Purine-cytosine permease FCY2 (FCY2) in Saccharomyces cerevisiae

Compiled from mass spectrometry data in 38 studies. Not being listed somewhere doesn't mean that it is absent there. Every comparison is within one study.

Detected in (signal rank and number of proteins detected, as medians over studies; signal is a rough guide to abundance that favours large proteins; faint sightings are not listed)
cultured cells  rank 1800 of 3800 (29 studies, middle half 1400 to 2100)

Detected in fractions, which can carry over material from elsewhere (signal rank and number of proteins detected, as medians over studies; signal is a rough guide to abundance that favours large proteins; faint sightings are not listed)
cultured cells, 12,000 g pellet  rank 500 of 3600 (1 study)
cultured cells, 24,000 g pellet  rank 520 of 3400 (1 study)
cultured cells, vacuolar membrane  rank 530 of 2600 (1 study)
cultured cells, insoluble fraction  rank 750 of 3300 (1 study)
cultured cells, 6,000 g pellet  rank 1100 of 4000 (1 study)
cultured cells, mitochondria  rank 1200 of 4100 (1 study)

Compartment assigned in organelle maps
plasma membrane  yeast cells

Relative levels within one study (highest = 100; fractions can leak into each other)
fractions of cultured cells: 12,000 g pellet 100, 24,000 g pellet 87, 6,000 g pellet 45, 1,000 g pellet 38, down to 78,000 g pellet 21

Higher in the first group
nitrogen limitation (C/N 30) vs carbon limitation [Saccharomyces cerevisiae chemostat cultures at dilution rate 0.2 per hour]: 1.5x (n=2)
Hsf1 depletion with Msn2/Msn4 deletion vs wild type, at 42 °C for 60 min [Saccharomyces cerevisiae cells]: quantified only in Mutant pellet 42C (n=3)
30 min recovery vs YPE growth, wild type [Saccharomyces cerevisiae cells]: 4.8x (n=3)
2 h recovery vs YPE growth, wild type [Saccharomyces cerevisiae cells]: 7x (n=3)
antimycin A vs no antimycin A, 20 h glucose starvation [haploid Saccharomyces cerevisiae cells grown in SCD medium]: 3x (n=4)

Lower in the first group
tunicamycin (2 h) vs untreated [wild-type Saccharomyces cerevisiae cells grown in SCD medium]: 2.8x (n=4)
rpn4 deletion vs wild type, both untreated [wild-type Saccharomyces cerevisiae cells grown in SCD medium]: 2.4x (n=4)
tunicamycin (4 h) vs untreated, in rpn4 deletion cells [wild-type Saccharomyces cerevisiae cells grown in SCD medium]: quantified only in rpn4 untreated (n=4)
ups1Δ vs wild type [Saccharomyces cerevisiae cells grown in synthetic complete glucose medium]: 2x (n=4)
Zeocin vs untreated, in wild-type cells [chromatin fraction of alpha-factor G1-arrested Saccharomyces cerevisiae cells]: 1.9x (n=3)
Zeocin vs untreated, in wild-type cells [whole-cell extract of alpha-factor G1-arrested Saccharomyces cerevisiae cells]: 1.4x (n=3)
42 °C for 60 min vs 25 °C, wild type [Saccharomyces cerevisiae cells]: quantified only in WT pellet 25C (n=3)
37 °C for 60 min vs 25 °C, wild type [Saccharomyces cerevisiae cells]: 2.6x (n=3)
42 °C for 60 min vs 25 °C, Hsf1-depleted Msn2/4-deleted cells [Saccharomyces cerevisiae cells]: 3.1x (n=3)
42 °C for 30 min vs 25 °C, control strain [Saccharomyces cerevisiae anchor-away strain cells]: 1.7x (n=3)
2 h glycerol at 37°C vs glucose, wild type [Saccharomyces cerevisiae BY4741 cells]: 10x (n=4)
desiccated and rehydrated soluble fraction vs total lysate [clarified lysate of Saccharomyces cerevisiae BY4742 cells from log-phase culture]: 2.2x (n=3)
2 ug/ml tunicamycin (3 h) vs untreated [whole-cell homogenate of Saccharomyces cerevisiae (strain SSY122) cells grown in SCD medium]: quantified only in untreated (n=3)
ethanol vs glucose as carbon source, wild type [Saccharomyces cerevisiae cells]: quantified only in WT glucose (n=4)
glucose starvation in SC medium for 1 h vs exponential growth in glucose medium [haploid Saccharomyces cerevisiae cells grown in SCD medium]: 1.8x (n=4)
glucose starvation in SC medium for 20 h vs exponential growth in glucose medium [haploid Saccharomyces cerevisiae cells grown in SCD medium]: 4.2x (n=4)
prior heat shock vs no heat shock, 1 h glucose starvation [haploid Saccharomyces cerevisiae cells grown in SCD medium]: 2.6x (n=4)
prior heat shock vs no heat shock, 1 h glucose starvation with antimycin A [haploid Saccharomyces cerevisiae cells grown in SCD medium]: 1.8x (n=4)
prior heat shock vs no heat shock, 20 h glucose starvation with antimycin A [haploid Saccharomyces cerevisiae cells grown in SCD medium]: 2.2x (n=4)

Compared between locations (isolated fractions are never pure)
Elo3-isolated ER membranes vs whole cell lysate [Saccharomyces cerevisiae cells expressing Elo3 bait grown in SCD complete medium]: 30x higher (n=3)
Rtn1-isolated ER membranes vs whole cell lysate [Saccharomyces cerevisiae cells expressing Rtn1 bait grown in SCD complete medium]: 26x higher (n=3)

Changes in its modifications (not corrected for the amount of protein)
S18 phosphorylation (P17064): rim15 deletion vs wild type, both treated with rapamycin for 1 h [Saccharomyces cerevisiae cells grown in synthetic dextrose complete medium]: 4.8x lower (n=3)
S18 phosphorylation (P17064): rapamycin for 1 h vs untreated, in npr1 deletion cells [Saccharomyces cerevisiae cells grown in synthetic dextrose complete medium]: 2.6x lower (n=3)
S18 phosphorylation (P17064): PKA inhibitor vs untreated, in exponential growth [Saccharomyces cerevisiae cells grown in SD medium]: 4.7x lower (n=3)
S23 phosphorylation (P17064): rapamycin for 1 h vs untreated, in npr1 deletion cells [Saccharomyces cerevisiae cells grown in synthetic dextrose complete medium]: 2.8x lower (n=3)
S24 phosphorylation (P17064): rapamycin for 1 h vs untreated, in npr1 deletion cells [Saccharomyces cerevisiae cells grown in synthetic dextrose complete medium]: 4.9x lower (n=3)
S24 phosphorylation (P17064): nitrogen starvation vs exponential growth, wild type [Saccharomyces cerevisiae wild-type cells grown in synthetic dextrose complete medium]: 3.8x higher (n=6)